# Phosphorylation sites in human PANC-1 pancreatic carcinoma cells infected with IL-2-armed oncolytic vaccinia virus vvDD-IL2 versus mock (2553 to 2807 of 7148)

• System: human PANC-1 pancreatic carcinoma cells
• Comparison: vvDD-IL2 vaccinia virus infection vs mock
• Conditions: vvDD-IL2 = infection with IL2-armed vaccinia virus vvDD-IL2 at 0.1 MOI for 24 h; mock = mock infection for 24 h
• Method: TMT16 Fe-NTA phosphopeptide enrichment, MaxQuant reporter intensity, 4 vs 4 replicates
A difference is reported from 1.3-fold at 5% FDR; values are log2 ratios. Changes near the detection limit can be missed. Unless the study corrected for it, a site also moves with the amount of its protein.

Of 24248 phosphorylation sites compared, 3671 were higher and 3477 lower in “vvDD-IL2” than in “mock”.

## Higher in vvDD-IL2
• TNC S72 (Tenascin) [P24821] | +1.0, 4/4 agree
• SPNS1 S30 (Protein spinster homolog 1) [Q9H2V7] | +1.0, 4/4 agree
• CHD1 S1185 (Chromodomain-helicase-DNA-binding protein 1) [O14646] | +1.0, 4/4 agree
• RAPH1 S571 (Ras-associated and pleckstrin homology domains-containing protein 1) [Q70E73] | +1.0, 4/4 agree
• HMGA1 S14 (High mobility group protein HMG-I/HMG-Y) [P17096] | +1.0, 4/4 agree
• OXSR1 S427 (Serine/threonine-protein kinase OSR1) [O95747] | +1.0, 4/4 agree
• HIRA S650 (Protein HIRA) [P54198] | +1.0, 4/4 agree
• PRPF38A S279 and/or S281 (Pre-mRNA-splicing factor 38A) [Q8NAV1] | +1.0, 4/4 agree
• PCF11 T187 (Pre-mRNA cleavage complex 2 protein Pcf11) [O94913] | +1.0, 4/4 agree
• ARK2N T149 (Protein ARK2N) [Q96B23] | +1.0, 4/4 agree
• AHNAK2 S4185 (Protein AHNAK2) [Q8IVF2] | +1.0, 4/4 agree
• MATR3 T166 (Matrin-3) [P43243] | +1.0, 4/4 agree
• DDX17 S599 (Probable ATP-dependent RNA helicase DDX17) [Q92841] | +1.0, 4/4 agree
• THRAP3 S542 (Thyroid hormone receptor-associated protein 3) [Q9Y2W1] | +1.0, 4/4 agree
• LIMA1 S507 (LIM domain and actin-binding protein 1) [Q9UHB6] | +1.0, 4/4 agree
• GRAMD3 S58 (GRAM domain-containing protein 3) [E9PD09] | +1.0, 4/4 agree
• NBN S343 (Nibrin) [O60934] | +1.0, 4/4 agree
• PPHLN1 S153 (Periphilin-1) [Q8NEY8] | +1.0, 4/4 agree
• TRIP12 S812 (E3 ubiquitin-protein ligase TRIP12) [Q14669] | +1.0, 4/4 agree
• CSTF2 S113 (Cleavage stimulation factor subunit 2) [P33240] | +0.9, 4/4 agree
• HNRNPA2B1 Y336 (Heterogeneous nuclear ribonucleoproteins A2/B1) [P22626] | +0.9, 4/4 agree
• DNAJC21 S430 (DnaJ homolog subfamily C member 21) [Q5F1R6] | +0.9, 4/4 agree
• ASPH S15 (Aspartyl/asparaginyl beta-hydroxylase) [Q12797] | +0.9, 4/4 agree
• GOLGB1 S3010 (Golgin subfamily B member 1) [Q14789] | +0.9, 4/4 agree
• ZW10 S3 (Centromere/kinetochore protein zw10 homolog) [O43264] | +0.9, 4/4 agree
• RPS10 T118 (Small ribosomal subunit protein eS10) [P46783] | +0.9, 4/4 agree
• FAM120A S510 and/or S513 (Constitutive coactivator of PPAR-gamma-like protein 1) [Q9NZB2] | +0.9, 4/4 agree
• NES S828 (Nestin) [P48681] | +0.9, 4/4 agree
• TEX264 S244 (Testis-expressed protein 264) [Q9Y6I9] | +0.9, 4/4 agree
• ERVK3-1 S37 (Endogenous retrovirus group K3 member 1) [B3KNS4] | +0.9, 4/4 agree
• SERBP1 S392 (SERPINE1 mRNA-binding protein 1) [Q8NC51] | +0.9, 4/4 agree
• PRRC2C S350 (Protein PRRC2C) [Q9Y520] | +0.9, 4/4 agree
• ZMYND8 S417 (MYND-type zinc finger-containing chromatin reader ZMYND8) [Q9ULU4] | +0.9, 4/4 agree
• VIM S27 (Vimentin) [P08670] | +0.9, 4/4 agree
• ZMYM4 T1070 (Zinc finger MYM-type protein 4) [Q5VZL5] | +0.9, 4/4 agree
• HNRNPF S107 (Heterogeneous nuclear ribonucleoprotein F) [P52597] | +0.9, 4/4 agree
• RIF1 S1437 (Telomere-associated protein RIF1) [Q5UIP0] | +0.9, 4/4 agree
• GAB1 S551 (GRB2-associated-binding protein 1) [Q13480] | +0.9, 4/4 agree
• BLTP1 S3653 (Bridge-like lipid transfer protein family member 1) [Q2LD37] | +0.9, 4/4 agree
• ADAM17 S803 (Disintegrin and metalloproteinase domain-containing protein 17) [P78536] | +0.9, 4/4 agree
• SQSTM1 S365 (Sequestosome-1) [Q13501] | +0.9, 4/4 agree
• USP13 S14 (Ubiquitin carboxyl-terminal hydrolase 13) [Q92995] | +0.9, 4/4 agree
• DDX1 S632 (ATP-dependent RNA helicase DDX1) [Q92499] | +0.9, 4/4 agree
• MTA1 S558 (Metastasis-associated protein MTA1) [Q13330] | +0.9, 4/4 agree
• PRRC2B S130 (Protein PRRC2B) [Q5JSZ5] | +0.9, 4/4 agree
• RB1CC1 S261 and/or S266 (RB1-inducible coiled-coil protein 1) [Q8TDY2] | +0.9, 4/4 agree
• OPG160 S259 (DNA packaging protein OPG160) [P68615] from Vaccinia virus | +0.9, 4/4 agree
• MICAL2 S705 ([F-actin]-monooxygenase MICAL2) [O94851] | +0.9, 4/4 agree
• GPR39 S380 (G-protein coupled receptor 39) [O43194] | +0.9, 4/4 agree
• MAP4K4 S845 (Mitogen-activated protein kinase kinase kinase kinase 4) [O95819] | +0.9, 4/4 agree
• ZBTB40 S703 (Zinc finger and BTB domain-containing protein 40) [Q9NUA8] | +0.9, 4/4 agree
• RTN3 S246 (Reticulon-3) [O95197] | +0.9, 4/4 agree
• TARS1 S10 (Threonine--tRNA ligase 1, cytoplasmic) [P26639] | +0.9, 4/4 agree
• PTPN1 S378 (Tyrosine-protein phosphatase non-receptor type 1) [P18031] | +0.9, 4/4 agree
• VACWR085 T312 (Assembly protein G7) [P68716] from Vaccinia virus | +0.9, 4/4 agree
• TMEM230 S23 (Transmembrane protein 230) [Q96A57] | +0.9, 4/4 agree
• GOLGB1 S631 (Golgin subfamily B member 1) [Q14789] | +0.9, 4/4 agree
• STARD3NL S39 (MLN64 N-terminal domain homolog) [O95772] | +0.9, 4/4 agree
• HNRNPM S588 (Heterogeneous nuclear ribonucleoprotein M) [P52272] | +0.9, 4/4 agree
• XPC S347 (DNA repair protein complementing XP-C cells) [Q01831] | +0.9, 4/4 agree
• PLEKHA7 S288 (Pleckstrin homology domain-containing family A member 7) [Q6IQ23] | +0.9, 4/4 agree
• SAFB S596 (Scaffold attachment factor B1) [Q15424] | +0.9, 4/4 agree
• NUFIP2 S608 (FMR1-interacting protein NUFIP2) [Q7Z417] | +0.9, 4/4 agree
• KDM3A S264 (Lysine-specific demethylase 3A) [Q9Y4C1] | +0.9, 4/4 agree
• TMEM26 S333 (Transmembrane protein 26) [Q6ZUK4] | +0.9, 4/4 agree
• VAPA S3 (Vesicle-associated membrane protein-associated protein A) [Q9P0L0] | +0.9, 4/4 agree
• UBAP2L S992 (Ubiquitin-associated protein 2-like) [Q14157] | +0.9, 4/4 agree
• BCL2L13 S426 (Bcl-2-like protein 13) [Q9BXK5] | +0.9, 4/4 agree
• RPS6 S247 (Small ribosomal subunit protein eS6) [P62753] | +0.9, 4/4 agree
• RBMXL1 S326 (RNA binding motif protein, X-linked-like-1) [Q96E39] | +0.9, 4/4 agree
• EIF3A S884 (Eukaryotic translation initiation factor 3 subunit A) [Q14152] | +0.9, 4/4 agree
• AKAP1 S600 (A-kinase anchor protein 1, mitochondrial) [Q92667] | +0.9, 4/4 agree
• MAP4 S295 (Microtubule-associated protein) [P27816] | +0.9, 4/4 agree
• RBBP6 T1222 (E3 ubiquitin-protein ligase RBBP6) [Q7Z6E9] | +0.9, 4/4 agree
• TP53BP1 S1002 (TP53-binding protein 1) [Q12888] | +0.9, 4/4 agree
• TMPO S59 (Lamina-associated polypeptide 2, isoform alpha) [P42166] | +0.9, 4/4 agree
• SAFB S617 (Scaffold attachment factor B1) [Q15424] | +0.9, 4/4 agree
• PAG1 S296 (Phosphoprotein associated with glycosphingolipid-enriched microdomains 1) [Q9NWQ8] | +0.9, 4/4 agree
• SLK S779 (STE20-like serine/threonine-protein kinase) [Q9H2G2] | +0.9, 4/4 agree
• RANBP2 S2805 (E3 SUMO-protein ligase RanBP2) [P49792] | +0.9, 4/4 agree
• CBX8 S256 (Chromobox protein homolog 8) [Q9HC52] | +0.9, 4/4 agree
• VIM S2 (Vimentin) [P08670] | +0.9, 4/4 agree
• EIF3B S125 (Eukaryotic translation initiation factor 3 subunit B) [P55884] | +0.9, 4/4 agree
• GABPA S303 (GA-binding protein alpha chain) [Q06546] | +0.9, 4/4 agree
• USP28 S504 (Ubiquitin carboxyl-terminal hydrolase 28) [Q96RU2] | +0.9, 4/4 agree
• ELF1 S333 (ETS-related transcription factor Elf-1) [P32519] | +0.9, 4/4 agree
• CABIN1 S1439 (Calcineurin-binding protein cabin-1) [Q9Y6J0] | +0.9, 4/4 agree
• AFAP1L2 S796 (Actin filament-associated protein 1-like 2) [Q8N4X5] | +0.9, 4/4 agree
• EIF3A S1256 (Eukaryotic translation initiation factor 3 subunit A) [Q14152] | +0.9, 4/4 agree
• DCTN1 S357 (Dynactin subunit 1) [Q14203] | +0.9, 4/4 agree
• MED1 S1000 (Mediator of RNA polymerase II transcription subunit 1) [Q15648] | +0.9, 4/4 agree
• CSNK1A1 S312 (Casein kinase I isoform alpha) [P48729] | +0.9, 4/4 agree
• TPR S646 (Nucleoprotein TPR) [P12270] | +0.9, 4/4 agree
• LUC7L2 S18 (Putative RNA-binding protein Luc7-like 2) [Q9Y383] | +0.9, 4/4 agree
• SRRM2 S2731 (Serine/arginine repetitive matrix protein 2) [Q9UQ35] | +0.9, 4/4 agree
• EPRS1 S1000 (Bifunctional glutamate/proline--tRNA ligase) [P07814] | +0.9, 4/4 agree
• P4HA1 T272 (Prolyl 4-hydroxylase subunit alpha-1) [P13674] | +0.9, 4/4 agree
• PARD3 S973 (Partitioning defective 3 homolog) [Q8TEW0] | +0.9, 4/4 agree
• ZMYND8 S425 (MYND-type zinc finger-containing chromatin reader ZMYND8) [Q9ULU4] | +0.9, 4/4 agree
• MAGED2 S264 (Melanoma-associated antigen D2) [Q9UNF1] | +0.9, 4/4 agree
• NES S556 (Nestin) [P48681] | +0.9, 4/4 agree
• FAM169A S467 (Soluble lamin-associated protein of 75 kDa) [Q9Y6X4] | +0.9, 4/4 agree
• SEMA4C S717 (Semaphorin-4C) [Q9C0C4] | +0.9, 4/4 agree
• CENPF S3026 (Centromere protein F) [P49454] | +0.9, 4/4 agree
• OPG062 S43 (Phosphoprotein OPG062) [P07396] from Vaccinia virus | +0.9, 4/4 agree
• HMGN1 S45 (Non-histone chromosomal protein HMG-14) [P05114] | +0.9, 4/4 agree
• RABAC1 S17 (Prenylated Rab acceptor protein 1) [Q9UI14] | +0.9, 4/4 agree
• PDS5B T1188 (Sister chromatid cohesion protein PDS5 homolog B) [Q9NTI5] | +0.9, 4/4 agree
• KDM3B S289 (Lysine-specific demethylase 3B) [Q7LBC6] | +0.9, 4/4 agree
• GPRC5A S336 (Retinoic acid-induced protein 3) [Q8NFJ5] | +0.9, 4/4 agree
• PTPN13 S1344 (Tyrosine-protein phosphatase non-receptor type 13) [Q12923] | +0.9, 4/4 agree
• WASHC2A S1091 (WASH complex subunit 2A) [Q641Q2] | +0.9, 4/4 agree
• PSMD1 S296 (26S proteasome non-ATPase regulatory subunit 1) [Q99460] | +0.9, 4/4 agree
• OPG140 T82 (Virion membrane protein OPG140) [Q76ZQ3] from Vaccinia virus | +0.9, 4/4 agree
• PTPN13 S926 (Tyrosine-protein phosphatase non-receptor type 13) [Q12923] | +0.9, 4/4 agree
• STXBP3 S323 (Syntaxin-binding protein 3) [O00186] | +0.9, 4/4 agree
• KRT8 S475 (Keratin, type II cytoskeletal 8) [P05787] | +0.9, 4/4 agree
• CEP131 S308 (Centrosomal protein of 131 kDa) [Q9UPN4] | +0.9, 4/4 agree
• ARCN1 S192 (Coatomer subunit delta) [P48444] | +0.9, 4/4 agree
• POLR3F Y114 (DNA-directed RNA polymerase III subunit RPC6) [Q9H1D9] | +0.9, 4/4 agree
• HNRNPA1 S365 (Heterogeneous nuclear ribonucleoprotein A1) [P09651] | +0.9, 4/4 agree
• JUN S63 (Transcription factor Jun) [P05412] | +0.9, 4/4 agree
• DENND4A S1591 (C-myc promoter-binding protein) [Q7Z401] | +0.9, 4/4 agree
• CACYBP S3 (Calcyclin-binding protein) [Q9HB71] | +0.9, 4/4 agree
• CCDC93 S232 (Coiled-coil domain-containing protein 93) [Q567U6] | +0.9, 4/4 agree
• AHNAK T4100 (Neuroblast differentiation-associated protein AHNAK) [Q09666] | +0.9, 4/4 agree
• VAMP3 S44 (Vesicle-associated membrane protein 3) [Q15836] | +0.9, 4/4 agree
• SNX17 S421 (Sorting nexin-17) [Q15036] | +0.9, 4/4 agree

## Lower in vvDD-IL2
• NOP2 S67 (28S rRNA (cytosine(4447)-C(5))-methyltransferase) [P46087] | -0.7, 4/4 agree
• AKT1S1 S247 (Proline-rich AKT1 substrate 1) [Q96B36] | -0.7, 4/4 agree
• LARP1 T376 (La-related protein 1) [Q6PKG0] | -0.7, 4/4 agree
• BCL9L S975 (B-cell CLL/lymphoma 9-like protein) [Q86UU0] | -0.7, 4/4 agree
• S100A6 S46 (Protein S100) [P06703] | -0.7, 4/4 agree
• TRIP11 S1341 (Thyroid receptor-interacting protein 11) [Q15643] | -0.7, 4/4 agree
• FBXO42 S488 (F-box only protein 42) [Q6P3S6] | -0.7, 4/4 agree
• MLPH S554 (Melanophilin) [Q9BV36] | -0.7, 4/4 agree
• ZC3HC1 T387 (Nuclear-interacting partner of ALK) [Q86WB0] | -0.7, 4/4 agree
• PUM1 S806 (Pumilio homolog 1) [Q14671] | -0.7, 4/4 agree
• PPP4R3B S839 (Serine/threonine-protein phosphatase 4 regulatory subunit 3B) [Q5MIZ7] | -0.7, 4/4 agree
• MTOR S2478 (Serine/threonine-protein kinase mTOR) [P42345] | -0.7, 4/4 agree
• STAM S156 (Signal transducing adapter molecule 1) [Q92783] | -0.7, 4/4 agree
• FANCB T555 (Fanconi anemia group B protein) [Q8NB91] | -0.7, 4/4 agree
• RANBP2 S2270 (E3 SUMO-protein ligase RanBP2) [P49792] | -0.7, 4/4 agree
• CAP1 S310 (Adenylyl cyclase-associated protein 1) [Q01518] | -0.7, 4/4 agree
• PLEKHG3 S753 (Pleckstrin homology domain-containing family G member 3) [A1L390] | -0.7, 4/4 agree
• LMNA S628 (Prelamin-A/C) [P02545] | -0.7, 4/4 agree
• SUPT16H T903 (FACT complex subunit SPT16) [Q9Y5B9] | -0.7, 4/4 agree
• FOXK1 S101 (Forkhead box protein K1) [P85037] | -0.7, 4/4 agree
• PLEKHG3 S1028 (Pleckstrin homology domain-containing family G member 3) [A1L390] | -0.7, 4/4 agree
• CDCA3 S192 (Cell division cycle-associated protein 3) [Q99618] | -0.7, 4/4 agree
• SMARCC1 T398 (SWI/SNF complex subunit SMARCC1) [Q92922] | -0.7, 4/4 agree
• PPP1R13L S316 (RelA-associated inhibitor) [Q8WUF5] | -0.7, 4/4 agree
• SPATA2 S273 (Spermatogenesis-associated protein 2) [Q9UM82] | -0.7, 4/4 agree
• PKMYT1 S160 (Membrane-associated tyrosine- and threonine-specific cdc2-inhibitory kinase) [Q99640] | -0.7, 4/4 agree
• DTL S679 (Denticleless protein homolog) [Q9NZJ0] | -0.7, 4/4 agree
• TOB2 S222 (Protein Tob2) [Q14106] | -0.7, 4/4 agree
• GLYR1 S186 (Cytokine-like nuclear factor N-PAC) [Q49A26] | -0.7, 4/4 agree
• MAP7D1 S254 (MAP7 domain-containing protein 1) [Q3KQU3] | -0.7, 4/4 agree
• ERC1 S191 (ELKS/Rab6-interacting/CAST family member 1) [Q8IUD2] | -0.7, 4/4 agree
• ERCC5 S563 (DNA excision repair protein ERCC-5) [P28715] | -0.7, 4/4 agree
• CPEB4 S332 (Cytoplasmic polyadenylation element-binding protein 4) [Q17RY0] | -0.7, 4/4 agree
• TNRC18 S1957 (Trinucleotide repeat-containing gene 18 protein) [O15417] | -0.7, 4/4 agree
• CGN S276 (Cingulin) [Q9P2M7] | -0.7, 4/4 agree
• TNRC18 S991 (Trinucleotide repeat-containing gene 18 protein) [O15417] | -0.7, 4/4 agree
• SLK T183 (STE20-like serine/threonine-protein kinase) [Q9H2G2] | -0.7, 4/4 agree
• ANLN T401 (Anillin) [Q9NQW6] | -0.7, 4/4 agree
• SPIN1 S124 (Spindlin-1) [Q9Y657] | -0.7, 4/4 agree
• ICE1 S1712 (Little elongation complex subunit 1) [Q9Y2F5] | -0.7, 4/4 agree
• TNRC18 S1127 (Trinucleotide repeat-containing gene 18 protein) [O15417] | -0.7, 4/4 agree
• TMPO S442 (Lamina-associated polypeptide 2, isoform alpha) [P42166] | -0.7, 4/4 agree
• LRRFIP1 S120 (Leucine-rich repeat flightless-interacting protein 1) [Q32MZ4] | -0.7, 4/4 agree
• BCL9 T115 (B-cell CLL/lymphoma 9 protein) [O00512] | -0.7, 4/4 agree
• PTK2 Y576 (Focal adhesion kinase 1) [Q05397] | -0.7, 4/4 agree
• TCOF1 S503 (Treacle protein) [Q13428] | -0.7, 4/4 agree
• INCENP S481 (Inner centromere protein) [Q9NQS7] | -0.7, 4/4 agree
• TUT7 T1414 (Terminal uridylyltransferase 7) [Q5VYS8] | -0.7, 4/4 agree
• SH3BP4 S279 (SH3 domain-binding protein 4) [Q9P0V3] | -0.7, 4/4 agree
• RTF1 S697 (RNA polymerase-associated protein RTF1 homolog) [Q92541] | -0.7, 4/4 agree
• KNL1 S1076 (Outer kinetochore KNL1 complex subunit KNL1) [Q8NG31] | -0.7, 4/4 agree
• PUM1 T1150 (Pumilio homolog 1) [Q14671] | -0.7, 4/4 agree
• NOL8 T263 (Nucleolar protein 8) [Q76FK4] | -0.7, 4/4 agree
• PCNP T66 (PEST proteolytic signal-containing nuclear protein) [Q8WW12] | -0.7, 4/4 agree
• RNF26 T348 (E3 ubiquitin-protein ligase RNF26) [Q9BY78] | -0.7, 4/4 agree
• BMS1 S625 (Ribosome biogenesis protein BMS1 homolog) [Q14692] | -0.7, 4/4 agree
• BCL9L S1017 (B-cell CLL/lymphoma 9-like protein) [Q86UU0] | -0.7, 4/4 agree
• CARMIL1 S1067 (F-actin-uncapping protein LRRC16A) [Q5VZK9] | -0.7, 4/4 agree
• ITPRID2 S803 (Protein ITPRID2) [P28290] | -0.7, 4/4 agree
• NSD2 T115 (Histone-lysine N-methyltransferase NSD2) [O96028] | -0.7, 4/4 agree
• NOL10 S19 (Nucleolar protein 10) [Q9BSC4] | -0.7, 4/4 agree
• MACF1 S7068 (Microtubule-actin cross-linking factor 1, isoforms 1/2/3/5) [H3BPE1] | -0.7, 4/4 agree
• HMX2 S128 (Homeobox protein HMX2) [A2RU54] | -0.7, 4/4 agree
• CEP131 S120 (Centrosomal protein of 131 kDa) [Q9UPN4] | -0.7, 4/4 agree
• RIF1 S1542 (Telomere-associated protein RIF1) [Q5UIP0] | -0.7, 4/4 agree
• WIZ S996 (Protein Wiz) [O95785] | -0.7, 4/4 agree
• MACO1 S332 (Macoilin) [Q8N5G2] | -0.7, 4/4 agree
• AHCTF1 T1257 (Protein ELYS) [Q8WYP5] | -0.7, 4/4 agree
• NCBP2 S130 (Nuclear cap-binding protein subunit 2) [P52298] | -0.7, 4/4 agree
• MEN1 T594 (Menin) [O00255] | -0.7, 4/4 agree
• MTMR10 T772 (Myotubularin-related protein 10) [Q9NXD2] | -0.7, 4/4 agree
• CLCN2 T20 (Chloride channel protein 2) [P51788] | -0.7, 4/4 agree
• CDC42EP4 S118 (Cdc42 effector protein 4) [Q9H3Q1] | -0.7, 4/4 agree
• ZNF318 S709 (Zinc finger protein 318) [Q5VUA4] | -0.7, 4/4 agree
• CNOT2 S170 (CCR4-NOT transcription complex subunit 2) [Q9NZN8] | -0.7, 4/4 agree
• UTP11 S241 (Probable U3 small nucleolar RNA-associated protein 11) [Q9Y3A2] | -0.7, 4/4 agree
• C1orf198 S35 (Uncharacterized protein C1orf198) [Q9H425] | -0.7, 4/4 agree
• RAD18 S471 (E3 ubiquitin-protein ligase RAD18) [Q9NS91] | -0.7, 4/4 agree
• BAIAP2 S261 (BAR/IMD domain-containing adapter protein 2) [Q9UQB8] | -0.7, 4/4 agree
• RB1 S866 (Retinoblastoma-associated protein) [P06400] | -0.7, 4/4 agree
• ERCC6L S739 (DNA excision repair protein ERCC-6-like) [Q2NKX8] | -0.7, 4/4 agree
• KNL1 S1773 (Outer kinetochore KNL1 complex subunit KNL1) [Q8NG31] | -0.7, 4/4 agree
• ESF1 S823 (ESF1 homolog) [Q9H501] | -0.7, 4/4 agree
• AHNAK S819 (Neuroblast differentiation-associated protein AHNAK) [Q09666] | -0.7, 4/4 agree
• KRI1 S309 (Protein KRI1 homolog) [Q8N9T8] | -0.7, 4/4 agree
• SPATS2L S518 (SPATS2-like protein) [Q9NUQ6] | -0.7, 4/4 agree
• EFNB1 S287 (Ephrin-B1) [P98172] | -0.7, 4/4 agree
• SHROOM3 S1221 (Protein Shroom3) [Q8TF72] | -0.7, 4/4 agree
• BEGAIN S455 (Brain-enriched guanylate kinase-associated protein) [Q9BUH8] | -0.7, 4/4 agree
• MKI67 T1485 (Proliferation marker protein Ki-67) [P46013] | -0.7, 4/4 agree
• NPM1 T234 (Nucleophosmin) [P06748] | -0.7, 4/4 agree
• SSRP1 S659 (FACT complex subunit SSRP1) [Q08945] | -0.7, 4/4 agree
• ARHGAP11A S1004 (Rho GTPase-activating protein 11A) [Q6P4F7] | -0.7, 4/4 agree
• IRF2BP2 S175 (Interferon regulatory factor 2-binding protein 2) [Q7Z5L9] | -0.7, 4/4 agree
• AHNAK2 S1346 (Protein AHNAK2) [Q8IVF2] | -0.7, 4/4 agree
• ARHGAP29 S171 (Rho GTPase-activating protein 29) [Q52LW3] | -0.7, 4/4 agree
• STXBP5 S719 and/or S723 (Syntaxin-binding protein 5) [Q5T5C0] | -0.7, 4/4 agree
• AHNAK S4850 (Neuroblast differentiation-associated protein AHNAK) [Q09666] | -0.7, 4/4 agree
• ARHGEF5 S983 (Rho guanine nucleotide exchange factor 5) [Q12774] | -0.7, 4/4 agree
• CDCA5 T159 (Sororin) [Q96FF9] | -0.7, 4/4 agree
• ZNF185 S60 (Zinc finger protein 185) [O15231] | -0.7, 4/4 agree
• ELL2 S580 (RNA polymerase II elongation factor ELL2) [O00472] | -0.7, 4/4 agree
• NEK1 S881 (Serine/threonine-protein kinase Nek1) [Q96PY6] | -0.7, 4/4 agree
• STK38L S282 (Serine/threonine-protein kinase 38-like) [Q9Y2H1] | -0.7, 4/4 agree
• MKI67 T1315 (Proliferation marker protein Ki-67) [P46013] | -0.7, 4/4 agree
• LRBA S1086 (Lipopolysaccharide-responsive and beige-like anchor protein) [P50851] | -0.7, 4/4 agree
• BAHCC1 T2247 (BAH and coiled-coil domain-containing protein 1) [Q9P281] | -0.7, 4/4 agree
• GBF1 S1790 (Golgi-specific brefeldin A-resistance guanine nucleotide exchange factor 1) [Q92538] | -0.7, 4/4 agree
• PAPOLA S537 (Poly(A) polymerase alpha) [P51003] | -0.7, 4/4 agree
• DOT1L T355 (Histone-lysine N-methyltransferase, H3 lysine-79 specific) [Q8TEK3] | -0.7, 4/4 agree
• C9orf40 S69 (Uncharacterized protein C9orf40) [Q8IXQ3] | -0.7, 4/4 agree
• N4BP2 S1325 (NEDD4-binding protein 2) [Q86UW6] | -0.7, 4/4 agree
• MAP4 S1073 (Microtubule-associated protein) [P27816] | -0.7, 4/4 agree
• C1orf198 S37 (Uncharacterized protein C1orf198) [Q9H425] | -0.7, 4/4 agree
• MKI67 T2389 (Proliferation marker protein Ki-67) [P46013] | -0.7, 4/4 agree
• DLG5 S1666 (Disks large homolog 5) [Q8TDM6] | -0.7, 4/4 agree
• ARID4B S274 (AT-rich interactive domain-containing protein 4B) [Q4LE39] | -0.7, 4/4 agree
• MKI67 S1937 (Proliferation marker protein Ki-67) [P46013] | -0.7, 4/4 agree
• CEP131 S150 (Centrosomal protein of 131 kDa) [Q9UPN4] | -0.7, 4/4 agree
• NSFL1C S140 (NSFL1 cofactor p47) [Q9UNZ2] | -0.7, 4/4 agree
• BCR S698 (Breakpoint cluster region protein) [P11274] | -0.7, 4/4 agree
• NSRP1 S248 (Nuclear speckle splicing regulatory protein 1) [Q9H0G5] | -0.7, 4/4 agree
• MCPH1 S333 (Microcephalin) [Q8NEM0] | -0.7, 4/4 agree
• CHAF1A T259 (Chromatin assembly factor 1 subunit A) [Q13111] | -0.7, 4/4 agree
• MACF1 S7547 (Microtubule-actin cross-linking factor 1, isoforms 1/2/3/5) [H3BPE1] | -0.7, 4/4 agree
• DDX20 S677 (Probable ATP-dependent RNA helicase DDX20) [Q9UHI6] | -0.7, 4/4 agree
• PPRC1 S1413 (Peroxisome proliferator-activated receptor gamma coactivator-related protein 1) [Q5VV67] | -0.7, 4/4 agree